Mus musculus Mast cell protease 1 (Mcpt1)

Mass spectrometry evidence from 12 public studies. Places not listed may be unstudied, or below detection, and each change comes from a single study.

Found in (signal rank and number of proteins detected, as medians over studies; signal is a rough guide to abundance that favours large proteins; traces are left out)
- intestinal crypts — #630 of 4100 (1 study)
- colon — #2100 of 3900 (5 studies, 400 to 4800)
- small intestine — #4000 of 6900 (1 study)
- intestine — #4700 of 8000 (1 study)
- stomach — #4700 of 7700 (1 study)
- intestinal epithelial cells — #4900 of 7300 (1 study)

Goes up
- Hpb infection (day 14) vs naive, in control mice, in duodenum of adult MCPT5WT x ST2f/f littermate control mice: 30x (n=4)
- Schistosoma mansoni infection (7 weeks) vs uninfected, in paraffin-embedded ileum of female C57BL/6 mice: quantified only in week 7 infected (n=3)
- 7 weeks vs 5 weeks after Schistosoma mansoni infection, in paraffin-embedded ileum of female C57BL/6 mice: 400x (n=3)
- IgE and IL-33 vs untreated, in cultured primary mouse mast cells: 5.8x (n=4)
- IL-4 and IL-33 vs untreated, in cultured primary mouse mast cells: 4.1x (n=4)
- IgE, IL-4 and IL-33 vs untreated, in cultured primary mouse mast cells: 4x (n=4)

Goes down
- IL-4 vs untreated, in cultured primary mouse mast cells: quantified only in untreated (n=4)
- IgE and IL-4 vs untreated, in cultured primary mouse mast cells: quantified only in untreated (n=4)